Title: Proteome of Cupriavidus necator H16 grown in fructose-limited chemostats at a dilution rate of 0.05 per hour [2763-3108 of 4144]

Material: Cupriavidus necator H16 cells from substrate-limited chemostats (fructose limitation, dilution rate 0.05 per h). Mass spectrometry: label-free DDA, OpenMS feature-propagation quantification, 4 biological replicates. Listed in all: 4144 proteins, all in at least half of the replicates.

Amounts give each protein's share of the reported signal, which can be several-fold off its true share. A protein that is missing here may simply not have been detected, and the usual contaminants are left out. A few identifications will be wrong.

Cell wall-associated hydrolase (H16_A2405): 17 ppm; 2-(1,2-epoxy-1,2-dihydrophenyl)acetyl-CoA isomerase (H16_A3311): 17 ppm; Hypothetical membrane associated protein (H16_A2492): 17 ppm; 3-carboxy-cis,cis-muconate cycloisomerase (pcaB1): 16 ppm; Serine/threonine protein kinase (H16_A0884): 16 ppm; DUF1254 domain-containing protein (H16_B0926): 16 ppm; Acyl-CoA synthetase (H16_B1709): 16 ppm; Probable extra-cytoplasmic solute receptor (H16_B2005): 16 ppm; C-type cytochrome (H16_B0859): 16 ppm; Glucose/sorbosone dehydrogenase (H16_A0893): 16 ppm; dipeptidase E (pepE2): 16 ppm; Cupin domain-containing protein (H16_B0990): 16 ppm; DUF899 domain-containing protein (H16_B0610): 16 ppm; Cytochrome d1 heme domain (H16_A2341): 16 ppm; Response regulator (H16_B1647): 16 ppm.
LysR family transcriptional regulator (H16_A2541): 16 ppm; dTDP-4-dehydrorhamnose reductase (rfbD): 16 ppm; DUF541 domain-containing protein (H16_A2977): 16 ppm; Probable extra-cytoplasmic solute receptor (H16_B1906): 16 ppm; histidine kinase (H16_A3044): 16 ppm; Cytochrome c biogenesis ATP-binding export protein CcmA (ccmA): 16 ppm; Conjugal transfer protein (trbE): 16 ppm; Conserved hypothetical transmembrane protein (H16_B2538): 16 ppm; DUF1446 domain-containing protein (H16_A2141): 16 ppm; PLP-dependent aminotransferase family protein (H16_A0963): 16 ppm; GTP pyrophosphokinase (spoT1): 16 ppm; Ethanolamine ammonia-lyase large subunit (eutB): 16 ppm; Uncharacterized protein (H16_A2284): 16 ppm; Sec translocon accessory complex subunit YajC (yajC): 16 ppm; MarR family transcriptional regulator (H16_A0576): 16 ppm.
MoxR family ATPase (H16_B0165): 16 ppm; Cupin domain-containing protein (H16_A1751): 16 ppm; histidine kinase (H16_B2195): 16 ppm; KfrA N-terminal DNA-binding domain-containing protein (H16_A1830): 16 ppm; ABC-type transporter, permease component (H16_B2141): 16 ppm; Type I restriction enzyme endonuclease subunit (H16_A0006): 16 ppm; Ldh family oxidoreductase (H16_A1256): 16 ppm; Aerobic-type carbon monoxide dehydrogenase homolog, large subunit (H16_A0928): 16 ppm; ATP-binding protein (PHG109): 16 ppm; BON domain-containing protein (osmY2): 16 ppm; Flp pilus assembly protein TadC (tadC2): 16 ppm; Helix-turn-helix transcriptional regulator (H16_A0565): 16 ppm; Uncharacterized protein (H16_A1153): 16 ppm; GYD domain-containing protein (H16_A1281): 16 ppm; Transcriptional regulator (H16_B1697): 16 ppm.
Response regulator (H16_A1427): 15 ppm; Phytanoyl-CoA dioxygenase (H16_A0486): 15 ppm; GntR family transcriptional regulator (H16_A0034): 15 ppm; SDR family NAD(P)-dependent oxidoreductase (H16_A1888): 15 ppm; PepSY domain-containing protein (H16_B0118): 15 ppm; Amidase related to nicotinamidases (H16_A2214): 15 ppm; Polyisoprenoid-binding protein (H16_A2787): 15 ppm; Hemagglutinin (H16_B0180): 15 ppm; Uncharacterized protein H16_B0148 (H16_B0148): 15 ppm; Uncharacterized protein (H16_B1930): 15 ppm; FHA domain-containing protein (H16_A2687): 15 ppm; Phenylacetate-CoA oxygenase/reductase subunit PaaK (paaE1): 15 ppm; Hydroxyacylglutathione hydrolase (gloB1): 15 ppm; Magnesium transport protein CorA (corA2): 15 ppm; Abasic site processing protein (H16_B1101): 15 ppm.
D-aminoacylase (H16_B1123): 15 ppm; LysR family transcriptional regulator (H16_B0911): 15 ppm; Uncharacterized protein (H16_A2156): 15 ppm; Probable extra-cytoplasmic solute receptor (H16_B0128): 15 ppm; LysR family transcriptional regulator (H16_B1849): 15 ppm; CoA transferase (H16_A3202): 15 ppm; GntR family transcriptional regulator (H16_B0929): 15 ppm; Acyl-CoA dehydrogenase (H16_B0752): 15 ppm; Response regulator transcription factor (H16_A2020): 15 ppm; Taurine catabolism dioxygenase (H16_B0422): 15 ppm; DNA mismatch repair protein MutL (mutL): 15 ppm; Predicted esterase of the alpha/beta hydrolase fold (H16_B2529): 15 ppm; Transcriptional regulator, MarR-family (H16_B0799): 15 ppm; LysR family transcriptional regulator (H16_A1493): 15 ppm; UDP-N-acetylenolpyruvoylglucosamine reductase (murB): 15 ppm.
Flagellar brake protein YcgR (ycgR): 15 ppm; Rhodanese-like domain-containing protein (H16_A0333): 14 ppm; LysR family transcriptional regulator (H16_B0708): 14 ppm; 3-alpha,7-alpha, 12-alpha-trihydroxy-5-beta-cholest-24-enoyl-CoA hydratase (H16_A2151): 14 ppm; Indolepyruvate ferredoxin oxidoreductase family protein (H16_A1255): 14 ppm; Type IV pilus assembly protein PilV (pilV3): 14 ppm; Outer membrane lipoprotein carrier protein LolA (H16_B1664): 14 ppm; Cupin domain-containing protein (H16_B2015): 14 ppm; TetR/AcrR family transcriptional regulator (acrR): 14 ppm; 3-Oxoacyl-[acyl-carrier-protein] reductase (H16_B0385): 14 ppm; Prepilin type IV pili (pilS1): 14 ppm; Uncharacterized conserved protein (H16_B2399): 14 ppm; Probable extra-cytoplasmic solute receptor (H16_B0335): 14 ppm; Flagellar hook-associated protein 2 (fliD): 14 ppm; Acetyl-CoA carboxylase (Biotin carboxylase and carboxyl transferase domains) (H16_A2946): 14 ppm.
tRNA(Ile)-lysidine synthase (mesJ): 14 ppm; IclR family transcriptional regulator (H16_A2154): 14 ppm; Response regulator, OmpR-family (kdpE): 14 ppm; Phasin domain-containing protein (H16_A2001): 14 ppm; Probable extra-cytoplasmic solute receptor (H16_B1618): 14 ppm; Alpha-1,4-glucan:maltose-1-phosphate maltosyltransferase (glgE): 14 ppm; Bd-type quinol oxidase subunit I (cydA2): 14 ppm; Maltoporin-like channel (LamB porin) (lamB): 14 ppm; Alpha/beta hydrolase (H16_B0287): 14 ppm; Protein SlyX homolog (slyX): 14 ppm; DUF454 domain-containing protein (H16_A0292): 14 ppm; Endoribonuclease YbeY (ybeY): 14 ppm; Response regulator containing CheY-like receiver, AAA-type ATPase, and DNA-binding domains (H16_A2683): 14 ppm; Integrase (PHG045): 14 ppm; Dipeptidyl aminopeptidase/acylaminoacyl-peptidase related protein (H16_B0972): 14 ppm.
Formamidase (aimE): 14 ppm; Flavodoxin (H16_B0920): 14 ppm; Acyl-CoA synthetase (AMP-forming)/AMP-acid ligase II (H16_A2807): 14 ppm; Putative transcriptional regulator (H16_A2074): 14 ppm; Glucoamylase (H16_A0429): 14 ppm; Putative beta-hydroxyacyl-CoA dehydrogenase (abmB): 14 ppm; PhzF family phenazine biosynthesis protein (H16_A2781): 14 ppm; Acetyl-CoA acetyltransferase (H16_B0406): 14 ppm; AAA family ATPase (H16_A2530): 14 ppm; Cupin domain-containing protein (H16_B1986): 14 ppm; Flavin prenyltransferase UbiX (ubiX): 14 ppm; Uncharacterized protein (PHG316): 14 ppm; Acetylornithine deacetylase/Succinyl-diaminopimelate desuccinylase or related deacylase (H16_B2014): 14 ppm; Cupin domain-containing protein (H16_A1351): 14 ppm; Protein nucleotidyltransferase YdiU (ydiU): 14 ppm.
LysR family transcriptional regulator (H16_A0215): 14 ppm; diguanylate cyclase (H16_B2050): 14 ppm; Sulfate adenylyltransferase subunit 2 (cysH2): 14 ppm; SAM-dependent methyltransferase (H16_A0975): 14 ppm; Alpha/beta hydrolase (H16_B1155): 14 ppm; Uncharacterized protein (H16_A0821): 14 ppm; L-Alanine-DL-glutamate epimerase (menC): 14 ppm; ATP-dependent transcriptional regulator,MalT-family, truncated (H16_B0374): 13 ppm; Probable extra-cytoplasmic solute receptor (H16_B0678): 13 ppm; LysR family transcriptional regulator (H16_A0729): 13 ppm, detected in 3 of 4; Cation/multidrug efflux pump (acrB2): 13 ppm; Carbon-nitrogen hydrolase (H16_A1956): 13 ppm; DUF721 domain-containing protein (H16_A3265): 13 ppm; LysR family transcriptional regulator (H16_B0458): 13 ppm; Hypothetical membrane associated protein (H16_A1774): 13 ppm.
Sulfur carrier protein FdhD (fdhD): 13 ppm; LysR family transcriptional regulator (H16_A1587): 13 ppm; Uncharacterized conserved protein (H16_A1565): 13 ppm; Alpha/beta hydrolase (H16_B1249): 13 ppm; MFS transporter (H16_A0858): 13 ppm; Small ribosomal subunit protein uS17 (rpsQ): 13 ppm; Large ribosomal subunit protein uL30 (rpmD): 13 ppm; Lipopolysaccharide heptosyltransferase 1 (rfaF1): 13 ppm; Diadenosine tetraphosphate (Ap4A) hydrolase or other HIT family hydrolase (H16_A0442): 13 ppm; Deoxynucleoside kinase (H16_A3083): 13 ppm; TetR/AcrR family transcriptional regulator (H16_A3526): 13 ppm; Putative TniA-like transposition protein (tniA): 13 ppm; Protein containing von Willebrand factor type A(VWA) domain (coxE2): 13 ppm; Acyl-CoA synthetase (H16_B0358): 13 ppm; histidine kinase (H16_A1462): 13 ppm.
tRNA (guanine(46)-N(7))-methyltransferase (H16_A2641): 13 ppm; DUF899 domain-containing protein (H16_B0828): 13 ppm; 6-Carboxyhexanoate-CoA ligase (H16_B1438): 13 ppm; DNA-binding protein (H16_B1306): 13 ppm; Probable extra-cytoplasmic solute receptor (H16_B0312): 13 ppm; Gluconate Transporter (gntT): 13 ppm; TauD/TfdA family dioxygenase (tauD1): 13 ppm; DEAD/DEAH box helicase (helZ2): 13 ppm; Lipoprotein (H16_B0825): 13 ppm; Uncharacterized protein (H16_A3560): 13 ppm; Hydrolase (H16_B0343): 13 ppm; Cytochrome c oxidase subunit 1 (ctaD): 13 ppm; Aspartate carbamoyltransferase (H16_A1837): 13 ppm; Amidohydrolase (H16_A3364): 13 ppm; Transcriptional regulator, AraC-family (H16_A3378): 13 ppm.
Glyoxylate carboligase (gcl): 13 ppm, detected in 3 of 4; DUF1428 domain-containing protein (H16_A2720): 13 ppm; Probable extra-cytoplasmic solute receptor (H16_B1542): 13 ppm; DNA-binding protein (H16_A1296): 13 ppm; Probable extra-cytoplasmic solute receptor (H16_B0391): 13 ppm; Medium/long-chain acyl-CoA thioesterase YigI (paaI2): 13 ppm; ABC transporter ATP-binding protein (H16_B1603): 13 ppm; 3-Carboxy-cis,cis-muconate cyclo-isomerase (pcaB2): 13 ppm; Predicted esterase of the alpha-beta hydrolase superfamily (H16_A2404): 13 ppm; Octanoyltransferase (lipB): 12 ppm; NADP oxidoreductase (H16_A2474): 12 ppm; DUF4115 domain-containing protein (H16_A2365): 12 ppm; Dioxygenase related to 2-nitropropane dioxygenase (H16_B0223): 12 ppm; MarR family transcriptional regulator (ohrR): 12 ppm; Truncated hemoglobin (H16_A1839): 12 ppm.
FAD-binding oxidoreductase (glcD2): 12 ppm; Uncharacterized protein (H16_A1354): 12 ppm; Amidohydrolase (H16_A0073): 12 ppm, detected in 3 of 4; CoA transferase (H16_B0986): 12 ppm; Flp pilus assembly protein TadB (tadB2): 12 ppm; 4-hydroxy-2-oxovalerate aldolase 1 (H16_A1807): 12 ppm; HypC/HybG/HupF family hydrogenase formation chaperone (hypC2): 12 ppm; OmpW family protein (ompW2): 12 ppm; Adenosylcobinamide-GDP ribazoletransferase (cobS1): 12 ppm; Probable extra-cytoplasmic solute receptor (H16_A2131): 12 ppm; SpoVT-AbrB domain-containing protein (H16_B0577): 12 ppm; 3-Octaprenyl-4-hydroxybenzoate carboxy-lyase (ubiD2): 12 ppm; Penicillin acylase family protein (H16_A1918): 12 ppm; Long-chain fatty acid--CoA ligase (H16_A3351): 12 ppm; Xanthine dehydrogenase accessory protein XdhC (xdhC1): 12 ppm.
UPF0225 protein H16_A0175 (H16_A0175): 12 ppm; Fatty acid--CoA ligase (H16_B2522): 12 ppm; SDR family oxidoreductase (H16_A1490): 12 ppm; PepSY domain-containing protein (H16_A2960): 12 ppm; Aldehyde dehydrogenase family protein (H16_B1835): 12 ppm; ABC transporter substrate-binding protein (H16_B2219): 12 ppm; LysR family transcriptional regulator (H16_A0672): 12 ppm; Uncharacterized protein (H16_A0022): 12 ppm; Biopolymer transport protein (exbD1): 12 ppm; Late embryogenesis abundant protein (H16_A0152): 12 ppm; Membrane fusion protein (MFP) family protein (rtxD2): 12 ppm; DUF2134 domain-containing protein (H16_B0192): 12 ppm; Pilus assembly protein (H16_A0977): 12 ppm; ATP-binding protein (H16_A0719): 12 ppm; Spermidine synthase (H16_A1603): 12 ppm.
NADPH:quinone reductase or related Zn-dependent oxidoreductase (H16_A0632): 12 ppm; Reverse transcriptase like protein (rvt): 12 ppm; MarR family transcriptional regulator (H16_B0493): 12 ppm; 3-hydroxyisobutyryl-CoA hydrolase (H16_B1188): 12 ppm; DNA-damage-inducible protein J (H16_B2475): 12 ppm; DNA polymerase III subunit epsilon (H16_A2430): 12 ppm; Protease HtpX homolog (htpX3): 12 ppm; D-amino-acid dehydrogenase (dadA7): 12 ppm; Monovalent cation/H+ antiporter subunit A (mnhAB): 12 ppm; Muramidase (Phage lysozyme) (H16_B1313): 12 ppm; Acyl-CoA dehydrogenase (pimD): 12 ppm; Phosphorylase (H16_B2208): 12 ppm; LysR family transcriptional regulator (H16_B0104): 12 ppm; Probable extra-cytoplasmic solute receptor (H16_B1937): 12 ppm; DNA repair protein RadA (radA): 12 ppm.
MFS transporter (H16_B2072): 12 ppm; DUF2442 domain-containing protein (PHG377): 12 ppm; Transcriptional regulator, GlvR-family (H16_A0413): 12 ppm; 3-isopropylmalate dehydratase small subunit (leuD4): 12 ppm; ER-bound oxygenase mpaB/mpaB'/Rubber oxygenase catalytic domain-containing protein (H16_B2358): 12 ppm, detected in 3 of 4; Mg-dependent DNase (H16_A1175): 12 ppm; Sensor protein (czrS): 12 ppm; Saccharopine dehydrogenase [NADP+,L-glutamate-forming] (H16_A3346): 11 ppm; Acetyl-CoA acetyltransferase (H16_A1887): 11 ppm; PHA-granule associated protein 4 (H16_A1684): 11 ppm; Flagellar hook protein FlgE (flgE): 11 ppm; Chitooligosaccharide deacetylase (H16_B0429): 11 ppm; LuxR family transcriptional regulator (H16_B0635): 11 ppm; Alkyl sulfatase (H16_B0845): 11 ppm; 1,6-anhydro-N-acetylmuramyl-L-alanine amidase AmpD (ampD): 11 ppm.
Flagellar P-ring protein (flgI): 11 ppm; HEAT repeat domain-containing protein (H16_A0760): 11 ppm; Putative tyrosine-protein kinase EpsB (wzc): 11 ppm; Fragmented site-specific recombinase XerC/XerD (H16_B0442): 11 ppm; PRTRC system protein A (PHG307): 11 ppm; Amidase (H16_A2086): 11 ppm; Putative quinoline 2-oxidoreductase, large subunit (qorL2): 11 ppm; Energy transducer TonB (H16_A2532): 11 ppm; C4-dicarboxylate transport sensor protein DctB (gltS2): 11 ppm; Regulator of competence-specific genes (H16_A0247): 11 ppm; Phosphoribosyltransferase (PHG231): 11 ppm; Efflux transporter outer membrane subunit (H16_B1783): 11 ppm; Hydrogenase expression/formation protein HypE (hypE2): 11 ppm; Isoquinoline 1-oxidoreductase, beta subunit (iorB2): 11 ppm; Conserved protein/domain typically associated with flavoprotein oxygenases, DIM6/NTAB family (H16_A2811): 11 ppm.
PRTRC system ThiF family protein (PHG306): 11 ppm; GNAT family N-acetyltransferase (H16_A2522): 11 ppm; Probable extra-cytoplasmic solute receptor (H16_A2080): 11 ppm; Uncharacterized protein (H16_A2698): 11 ppm; Response regulator (H16_B0272): 11 ppm; Protein kinase (H16_A2694): 11 ppm; Antibiotic/siderophore biosynthesis protein (mbtH): 11 ppm; DUF4239 domain-containing protein (H16_B0441): 11 ppm; Ribulose-phosphate 3-epimerase 1 (rpe1): 11 ppm; MFS transporter (cynX): 11 ppm; Conjugal transfer protein TrbJ (trbJ): 11 ppm; Uncharacterized protein (H16_A1003): 11 ppm; GntR family transcriptional regulator (H16_B1762): 11 ppm; Peptide deformylase (dmf): 11 ppm; Helicase (H16_B2382): 11 ppm.
Transmembrane protein (H16_A1209): 11 ppm; 6-hydroxynicotinate 3-monooxygenase (H16_A0922): 11 ppm; 4-Amino-4-deoxy-L-arabinose transferase or related glycosyltransferase of PMT family (H16_A1426): 11 ppm; Chemotaxis protein CheW (cheW2b): 11 ppm; Uncharacterized protein (H16_B1504): 11 ppm; LysR family transcriptional regulator (H16_B0211): 11 ppm; Flagellar transcriptional regulator FlhC (flhC): 11 ppm; VOC family protein (H16_B0636): 11 ppm; Trehalose-6-phosphate synthase (otsA): 11 ppm; Probable extra-cytoplasmic solute receptor (H16_B1846): 11 ppm; 2-C-methyl-D-erythritol 2,4-cyclodiphosphate synthase (ispF): 11 ppm; Endonuclease III (nth): 11 ppm; ABC-type transporter, periplasmic component: PepT family (dppA3): 11 ppm; MFS transporter (H16_A2072): 11 ppm; Dienelactone hydrolase or related enzyme (H16_A0178): 11 ppm.
Acetolactate synthase large subunit (H16_B2452): 11 ppm; Enoyl-CoA hydratase (H16_B1773): 10 ppm, detected in 3 of 4; Hypothetical membrane spanning protein (H16_A2775): 10 ppm; Phosphonates import ATP-binding protein PhnC 1 (phnC1): 10 ppm; Asparagine synthase (H16_A3223): 10 ppm; MFS transporter, AzgA family (H16_B2254): 10 ppm; Type II toxin-antitoxin system HicB family antitoxin (H16_B2375): 10 ppm; Mannitol dehydrogenase (mtlD): 10 ppm; Flagellar biosynthesis protein FlhF (flhF): 10 ppm; DUF3293 domain-containing protein (H16_A0283): 10 ppm, detected in 3 of 4; Thioesterase (H16_B1690): 10 ppm; Protein-export membrane protein SecF (secF): 10 ppm; LysR family transcriptional regulator (H16_A1788): 10 ppm; Transglutaminase family protein (H16_A2868): 10 ppm; Rrf2 family transcriptional regulator (PHG235): 10 ppm.
DUF1173 family protein (PHG322): 10 ppm; Cobalt-zinc-cadmium resistance membrane-fusion protein (czcA1): 10 ppm; Transcriptional regulator (H16_B1183): 10 ppm; DUF3830 family protein (H16_B2461): 10 ppm; Aldehyde dehydrogenase (H16_A1495): 10 ppm; Pseudouridine-5'-phosphate glycosidase (idgA): 10 ppm; D-(-)-3-hydroxybutyrate oligomer hydrolase (phaZ2): 10 ppm; Enoyl-CoA hydratase/carnithine racemase (H16_A2258): 10 ppm; GntR family transcriptional regulator (H16_A1008): 10 ppm; Aldehyde dehydrogenase family protein (feaB): 10 ppm; MobA/MobL family protein (H16_A2480): 10 ppm; Probable chemoreceptor glutamine deamidase CheD (cheD1): 10 ppm; Uncharacterized protein (H16_B2314): 10 ppm; Protocatechuate 3,4-dioxygenase alpha chain (pcaG): 10 ppm; 2-aminoethylphosphonate ABC transporter substrate-binding protein (H16_B0111): 10 ppm.
ABC transporter ATP-binding protein (H16_B2040): 10 ppm, detected in 3 of 4; peptidoglycan glycosyltransferase (pbpC): 10 ppm; Flp pilus assembly leader peptidase CpaA (cpaA1): 10 ppm; Hypothetical membrane spanning protein (H16_B2181): 10 ppm; Flp pilus assembly ATPase (cpaE1): 9.9 ppm; Transcriptional regulator, TetR/AcrR-family (H16_A3218): 9.9 ppm; Protocatechuate 3,4-dioxygenase (pcaH3): 9.9 ppm; DNA helicase RecQ (cQ): 9.9 ppm; Probable extra-cytoplasmic solute receptor (H16_B0557): 9.9 ppm; ABC transporter ATP-binding protein (H16_A3020): 9.8 ppm; Acyl-CoA dehydrogenase (H16_A2424): 9.8 ppm; ABC-type transporter, periplasmic component involved in toluene tolerance (ttg2C): 9.8 ppm; citrate synthase (unknown stereospecificity) (H16_B2211): 9.8 ppm; 6-Hydroxy-D-nicotine oxidase (H16_B1606): 9.8 ppm; Virulence sensor protein BvgS (H16_B2088): 9.7 ppm.
ABC-type transporter, permease component: CUT2 family, fructose specific (frcC): 9.7 ppm; TIGR02099 family protein (H16_A1126): 9.7 ppm; Amidohydrolase (H16_B0491): 9.7 ppm; Nitrous oxide reductase accessory protein NosL (nosL): 9.7 ppm; histidine kinase (H16_B0524): 9.7 ppm; Endonuclease (H16_B1570): 9.7 ppm; LysR family transcriptional regulator (H16_B2080): 9.6 ppm; Flagellar hook-length control protein (fliK2): 9.6 ppm; Cobalt-zinc-cadmium resistance efflux pump (czcB1): 9.6 ppm; DUF2813 domain-containing protein (PHG168): 9.6 ppm; Choline dehydrogenase (H16_A3737): 9.5 ppm; 2,5-didehydrogluconate reductase DkgB (dkgB): 9.5 ppm; Putative transposase (PHG062): 9.5 ppm, detected in 3 of 4; Alpha/beta hydrolase (H16_B0728): 9.5 ppm; Polyphosphate kinase (ppk): 9.5 ppm.
Enoyl-CoA hydratase (H16_B0419): 9.5 ppm.